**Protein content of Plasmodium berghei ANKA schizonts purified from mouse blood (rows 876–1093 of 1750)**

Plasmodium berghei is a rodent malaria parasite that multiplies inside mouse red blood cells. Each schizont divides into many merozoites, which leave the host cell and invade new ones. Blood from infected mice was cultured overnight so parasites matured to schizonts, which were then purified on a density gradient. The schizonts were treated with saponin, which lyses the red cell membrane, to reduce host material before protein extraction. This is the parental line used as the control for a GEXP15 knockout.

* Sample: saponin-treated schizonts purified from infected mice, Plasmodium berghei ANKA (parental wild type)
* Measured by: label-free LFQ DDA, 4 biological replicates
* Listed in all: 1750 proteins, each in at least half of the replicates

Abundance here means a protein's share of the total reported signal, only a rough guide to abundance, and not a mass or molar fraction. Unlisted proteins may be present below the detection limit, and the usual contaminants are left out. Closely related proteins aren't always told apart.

* Regulator of chromosome condensation, putative (PBANKA_1000700) | 78 ppm
* High mobility group protein B2 (PBANKA_0712900) | 78 ppm
* Alpha-soluble NSF attachment protein, putative (PBANKA_1108600) | 78 ppm
* ABC transporter B family member 7, putative (PBANKA_0608300) | 78 ppm
* 60S ribosomal protein L23, putative (PBANKA_1338600) | 78 ppm
* E3 ubiquitin-protein ligase, putative (PBANKA_1202600) | 77 ppm
* Uncharacterized protein (PBANKA_0942600) | 77 ppm
* 40S ribosomal protein S10, putative (PBANKA_0617200) | 77 ppm
* Eukaryotic translation initiation factor 3 subunit I (PBANKA_0614500) | 77 ppm
* Uncharacterized protein (PBANKA_1241200) | 77 ppm
* Uncharacterized protein (PBANKA_1320000) | 77 ppm
* Translocation associated membrane protein, putative (PBANKA_1038300) | 77 ppm
* Ferlin-like protein (PBANKA_1224400) | 77 ppm
* PBANKA_0102900.1-p1 | 77 ppm
* SET domain protein, putative (PBANKA_1128500) | 76 ppm
* WD repeat-containing protein, putative (PBANKA_0909900) | 76 ppm
* Fam-b protein (PBANKA_1100441) | 76 ppm
* HotDog ACOT-type domain-containing protein (PBANKA_0314600) | 76 ppm
* Uncharacterized protein (PBANKA_1327900) | 76 ppm
* Thrombospondin-related apical membrane protein (PBANKA_1433600) | 75 ppm
* Uncharacterized protein (PBANKA_1214700) | 75 ppm
* RNA helicase (PBANKA_1331900) | 75 ppm
* Vesicle transport protein (PBANKA_1337200) | 74 ppm
* Uncharacterized protein (PBANKA_0100700) | 74 ppm
* Plasmodium RESA N-terminal domain-containing protein (PBANKA_0700700) | 74 ppm
* Uncharacterized protein (PBANKA_0721600) | 74 ppm
* Uncharacterized protein (PBANKA_1344600) | 73 ppm
* Potassium channel K1 (PBANKA_1442000) | 73 ppm
* Reticulocyte binding protein, putative (PBANKA_1000011) | 73 ppm
* ABC transporter B family member 5, putative (PBANKA_1353300) | 73 ppm
* Cytochrome c oxidase copper chaperone, putative (PBANKA_0509800) | 73 ppm
* Serine repeat antigen 4 (PBANKA_0304800) | 72 ppm
* glutamine--tRNA ligase (PBANKA_1346600) | 72 ppm, seen in 2 of 4
* Aminopeptidase P, putative (PBANKA_1318100) | 72 ppm
* Intron-binding protein aquarius, putative (PBANKA_1365300) | 72 ppm
* Fam-b protein (PBANKA_0316300) | 72 ppm
* Fam-b protein (PBANKA_0112600) | 72 ppm
* DnaJ protein, putative (PBANKA_1336400) | 71 ppm
* V-type proton ATPase subunit H (PBANKA_1405100) | 71 ppm
* Phosphoinositide-binding protein, putative (PBANKA_0802100) | 71 ppm
* Origin recognition complex subunit 5, putative (PBANKA_0312500) | 71 ppm
* Uncharacterized protein (PBANKA_0906700) | 71 ppm
* Protein ISD11, putative (PBANKA_1409500) | 70 ppm
* LMBR1 domain-containing protein, putative (PBANKA_1351700) | 70 ppm
* Steroid dehydrogenase, putative (PBANKA_0522400) | 70 ppm
* coproporphyrinogen oxidase (PBANKA_0906600) | 70 ppm
* BEACH domain-containing protein, putative (PBANKA_0924200) | 70 ppm
* Phosphatidate cytidylyltransferase (PBANKA_1032600) | 70 ppm
* CERLI1-like PH domain-containing protein (PBANKA_0307500) | 70 ppm
* Holocytochrome c-type synthase (PBANKA_1439500) | 70 ppm
* Glycine cleavage system H protein, putative (PBANKA_0915500) | 69 ppm
* Uncharacterized protein (PBANKA_1349900) | 69 ppm
* NADH:ubiquinone reductase (non-electrogenic) (PBANKA_0816000) | 69 ppm
* Cytochrome b-c1 complex subunit 9, putative (PBANKA_1121500) | 69 ppm
* Glycosylphosphatidylinositol anchor attachment 1 protein, putative (PBANKA_1144900) | 68 ppm
* U2 small nuclear ribonucleoprotein A', putative (PBANKA_1145700) | 68 ppm
* RNA-binding protein, putative (PBANKA_0830000) | 68 ppm
* Sulfhydryl oxidase (PBANKA_1455400) | 68 ppm
* Eukaryotic translation initiation factor 3 subunit A (PBANKA_1428700) | 68 ppm
* Uncharacterized protein (PBANKA_0603700) | 67 ppm
* EGF-like membrane protein, putative (PBANKA_1122200) | 67 ppm
* Nucleus export protein BRR6, putative (PBANKA_1438100) | 67 ppm
* Zinc finger protein, putative (PBANKA_1332100) | 67 ppm
* Casein kinase II subunit beta (PBANKA_1355500) | 67 ppm
* Uncharacterized protein (PBANKA_1203000) | 67 ppm
* Calcyclin binding protein, putative (PBANKA_1452600) | 67 ppm
* Suppressor of forked domain-containing protein (PBANKA_1241300) | 67 ppm
* Uncharacterized protein (PBANKA_1430700) | 67 ppm
* Nucleoporin NUP205 (PBANKA_1140100) | 67 ppm
* Dynamin-like protein, putative (PBANKA_0520400) | 66 ppm
* Uncharacterized protein (PBANKA_1201500) | 66 ppm
* Palmitoyltransferase (PBANKA_0402000) | 66 ppm
* Formate-nitrite transporter (PBANKA_0414400) | 66 ppm
* Uncharacterized protein (PBANKA_1145400) | 66 ppm
* Uncharacterized protein (PBANKA_0203650) | 66 ppm
* Sphingomyelin synthase 1, putative (PBANKA_1123900) | 65 ppm
* Polyadenylate-binding protein-interacting protein 1, putative (PBANKA_0939600) | 65 ppm
* SNARE protein, putative (PBANKA_1312300) | 65 ppm
* Dynamin-like protein, putative (PBANKA_0903600) | 65 ppm
* RNA pseudouridylate synthase, putative (PBANKA_1111000) | 65 ppm
* Dephospho-CoA kinase, putative (PBANKA_1307600) | 64 ppm
* Structural maintenance of chromosomes protein (PBANKA_1108700) | 64 ppm
* Elongation factor G, mitochondrial (PBANKA_1447700) | 64 ppm
* 60S ribosomal protein L38, putative (PBANKA_0918100) | 64 ppm
* Uncharacterized protein (PBANKA_0819600) | 64 ppm
* Dpy-19-like C-mannosyltransferase, putative (PBANKA_1224500) | 64 ppm
* Uncharacterized protein (PBANKA_1037900) | 64 ppm
* Protein CAF40, putative (PBANKA_1107200) | 63 ppm
* Uncharacterized protein (PBANKA_1413500) | 63 ppm
* Proteasome subunit alpha type-2 (PBANKA_0107100) | 63 ppm
* Uncharacterized protein (PBANKA_1009200) | 63 ppm
* H/ACA ribonucleoprotein complex subunit 4, putative (PBANKA_1025200) | 63 ppm
* AP-1 complex subunit mu-1, putative (PBANKA_1409900) | 62 ppm
* Structural maintenance of chromosomes protein (PBANKA_1416900) | 62 ppm
* BIR protein (PBANKA_1129200) | 62 ppm, seen in 3 of 4
* Uncharacterized protein (PBANKA_1309500) | 62 ppm
* Ribosomal protein L12, mitochondrial, putative (PBANKA_0309000) | 62 ppm
* Histone deacetylase (PBANKA_0826500) | 62 ppm
* V-type proton ATPase subunit D, putative (PBANKA_1355000) | 62 ppm
* Phosphoglycerate kinase (PBANKA_0823400) | 61 ppm
* Zinc finger protein, putative (PBANKA_1415900) | 61 ppm
* Uncharacterized protein (PBANKA_0108200) | 60 ppm
* AP2 domain transcription factor, putative (PBANKA_1453700) | 60 ppm
* RING zinc finger protein, putative (PBANKA_1036500) | 60 ppm
* Histone-lysine N-methyltransferase SET7, putative (PBANKA_0932500) | 60 ppm
* Vesicle transport v-SNARE protein VTI1, putative (PBANKA_1450600) | 60 ppm
* Transmembrane emp24 domain-containing protein, putative (PBANKA_1413000) | 60 ppm
* U6 snRNA-associated Sm-like protein LSm7, putative (PBANKA_0607600) | 60 ppm
* U4/U6 small nuclear ribonucleoprotein PRP4, putative (PBANKA_1356900) | 60 ppm
* Ubiquitin-conjugating enzyme E2 PEX4, putative (PBANKA_0105000) | 60 ppm
* ER membrane protein complex subunit 6 (PBANKA_1430200) | 60 ppm
* Transporter, putative (PBANKA_0306700) | 59 ppm
* DNA topoisomerase 1 (PBANKA_1110100) | 59 ppm
* GPCR-like receptor SR25, putative (PBANKA_1420000) | 59 ppm
* aspartate--tRNA ligase (PBANKA_0210200) | 59 ppm
* 26S proteasome regulatory subunit RPN2, putative (PBANKA_1329700) | 59 ppm
* Dolichol-phosphate mannosyltransferase subunit 1 (PBANKA_0907400) | 59 ppm
* Fam-d protein (PBANKA_0919200) | 58 ppm
* Uncharacterized protein (PBANKA_0404400) | 58 ppm, seen in 3 of 4
* Eukaryotic translation initiation factor 3 subunit F, putative (PBANKA_0819300) | 58 ppm
* Uncharacterized protein (PBANKA_1437100) | 58 ppm
* ABC transporter G family member 2, putative (PBANKA_1018100) | 58 ppm
* Uncharacterized protein (PBANKA_1406900) | 58 ppm
* Uncharacterized protein (PBANKA_1115800) | 58 ppm
* Uncharacterized protein (PBANKA_0516500) | 58 ppm
* Sm protein B (PBANKA_1027900) | 57 ppm
* Uncharacterized protein (PBANKA_0505900) | 57 ppm
* Uncharacterized protein (PBANKA_0605600) | 57 ppm
* Bromodomain protein, putative (PBANKA_1448700) | 56 ppm
* Alpha/beta hydrolase, putative (PBANKA_1001500) | 56 ppm
* Syntaxin-6, putative (PBANKA_1316200) | 56 ppm
* Serine/threonine-protein phosphatase (PBANKA_0502500) | 56 ppm
* Nuclear transport factor 2 (PBANKA_1030300) | 56 ppm
* Uncharacterized protein (PBANKA_1017200) | 56 ppm
* Eukaryotic translation initiation factor 2A (PBANKA_0610800) | 56 ppm
* Methyltransferase, putative (PBANKA_0801900) | 56 ppm
* Cation/H+ antiporter (PBANKA_0102300) | 56 ppm
* Uncharacterized protein (PBANKA_1123300) | 55 ppm
* Drug/metabolite transporter DMT1, putative (PBANKA_1422100) | 55 ppm
* Uncharacterized protein (PBANKA_1003500) | 55 ppm
* Protein phosphatase PPM6 (PBANKA_1407700) | 55 ppm
* Uncharacterized protein (PBANKA_0304500) | 55 ppm
* Apical membrane antigen 1 (PBANKA_1010400) | 54 ppm
* Eukaryotic translation initiation factor 3 subunit M (PBANKA_0720300) | 53 ppm
* 26S protease regulatory subunit 6A, putative (PBANKA_0917900) | 53 ppm
* Helicase SRCAP, putative (PBANKA_0710800) | 53 ppm
* SF-assemblin (PBANKA_0801300) | 53 ppm
* Derlin (PBANKA_0516300) | 53 ppm
* Merozoite TRAP-like protein (PBANKA_0512800) | 53 ppm
* Protein tyrosine phosphatase (PBANKA_0934500) | 53 ppm
* Serpentine receptor, putative (PBANKA_0523200) | 53 ppm
* Uncharacterized protein (PBANKA_0622200) | 53 ppm
* Eukaryotic translation initiation factor 2A (PBANKA_0503200) | 53 ppm
* Ubiquitin-protein ligase, putative (PBANKA_1312200) | 53 ppm
* N-acetylglucosaminylphosphatidylinositol deacetylase (PBANKA_1123600) | 53 ppm
* peptidylprolyl isomerase (PBANKA_1460400) | 53 ppm
* Kinetochore protein SPC25 (PBANKA_1358800) | 53 ppm
* Protein transport protein BOS1, putative (PBANKA_0936300) | 53 ppm
* Major facilitator superfamily-related transporter, putative (PBANKA_0112500) | 53 ppm
* Ubiquitin activating enzyme, putative (PBANKA_1347900) | 53 ppm
* Cyclic amine resistance locus protein, putative (PBANKA_1216600) | 53 ppm
* Coatomer subunit epsilon, putative (PBANKA_1222300) | 52 ppm
* Protein transport protein YIF1, putative (PBANKA_0710300) | 52 ppm
* Uncharacterized protein (PBANKA_0815100) | 52 ppm, seen in 3 of 4
* Asparagine-rich protein (PBANKA_1245900) | 52 ppm
* JAB1/MPN/MOV34 metalloenzyme domain-containing protein (PBANKA_0508200) | 52 ppm
* Sm protein F (PBANKA_0921500) | 51 ppm
* Rhomboid-like protease (PBANKA_1031300) | 51 ppm
* lipoate--protein ligase (PBANKA_1413100) | 50 ppm
* 26S protease regulatory subunit 7, putative (PBANKA_1410000) | 50 ppm
* Small nuclear ribonucleoprotein Sm D2 (PBANKA_0315200) | 50 ppm
* Serpentine receptor (PBANKA_1335500) | 50 ppm
* Apicoplast integral membrane protein, putative (PBANKA_0505500) | 50 ppm
* Tetratricopeptide repeat protein, putative (PBANKA_1129800) | 50 ppm
* Splicing factor 3A subunit 1, putative (PBANKA_1301700) | 50 ppm
* Actin-related protein, putative (PBANKA_0616800) | 50 ppm
* Uncharacterized protein (PBANKA_1357600) | 49 ppm
* EELM2 domain-containing protein, putative (PBANKA_1234600) | 49 ppm
* Major facilitator superfamily-related transporter, putative (PBANKA_0208400) | 49 ppm
* Palmitoyltransferase (PBANKA_1337800) | 49 ppm
* Surface protein P113 (PBANKA_1022500) | 49 ppm
* Uncharacterized protein (PBANKA_1026700) | 48 ppm
* carbamoyl-phosphate synthase (ammonia) (PBANKA_1406700) | 48 ppm
* GPI-anchored micronemal antigen, putative (PBANKA_0701900) | 48 ppm
* Glutathione peroxidase (PBANKA_0610500) | 48 ppm
* Ras-related protein Rab-5A, putative (PBANKA_0308000) | 48 ppm
* RAVE complex protein Rav1 C-terminal domain-containing protein (PBANKA_1226100) | 48 ppm, seen in 2 of 4
* Hsp70 nucleotide exchange factor FES1 (PBANKA_1008000) | 48 ppm
* RNA helicase (PBANKA_0523100) | 48 ppm
* Mediator of RNA polymerase II transcription subunit 14 (PBANKA_1219800) | 48 ppm, seen in 2 of 4
* Uncharacterized protein (PBANKA_1406500) | 47 ppm
* C2 domain-containing protein (PBANKA_0305200) | 47 ppm
* ENTH domain-containing protein (PBANKA_1323200) | 47 ppm
* Glycoside hydrolase 35 catalytic domain-containing protein (PBANKA_1364000) | 47 ppm
* Mitochondrial import inner membrane translocase subunit (PBANKA_0607100) | 47 ppm
* Falstatin (ICP) | 47 ppm
* Uncharacterized protein (PBANKA_0107200) | 47 ppm
* DNA replication licensing factor MCM4 (PBANKA_1415600) | 47 ppm, seen in 3 of 4
* Rhoptry associated adhesin, putative (PBANKA_1210600) | 47 ppm
* Iron sulfur cluster assembly protein, putative (PBANKA_1318200) | 47 ppm
* Bromodomain protein, putative (PBANKA_0203200) | 47 ppm
* Uncharacterized protein (PBANKA_1213300) | 47 ppm
* RING zinc finger protein, putative (PBANKA_1244300) | 46 ppm
* Ubiquitin fusion degradation protein 1, putative (PBANKA_0817500) | 46 ppm
* Transcription elongation factor SPT6, putative (PBANKA_1036000) | 46 ppm
* Fam-b protein (PBANKA_1400400) | 46 ppm
* Splicing factor 3B subunit 1, putative (PBANKA_0407100) | 46 ppm
* glutathione-disulfide reductase (PBANKA_1023400) | 46 ppm
* Methyltransferase, putative (PBANKA_1318900) | 46 ppm
* Uncharacterized protein (PBANKA_0312100) | 46 ppm
* FYVE and coiled-coil domain-containing protein, putative (PBANKA_1323700) | 45 ppm
* histone acetyltransferase (PBANKA_0718400) | 45 ppm
* CCR4-NOT transcription complex subunit 4, putative (PBANKA_1449900) | 45 ppm
* PBANKA_0939900.1-p1 | 45 ppm
* Fam-b protein (PBANKA_0524100) | 45 ppm
* Transcription factor 25, putative (PBANKA_1106400) | 45 ppm
* Uncharacterized protein (PBANKA_0806900) | 45 ppm
* EGF-like domain-containing protein (PBANKA_1038800) | 44 ppm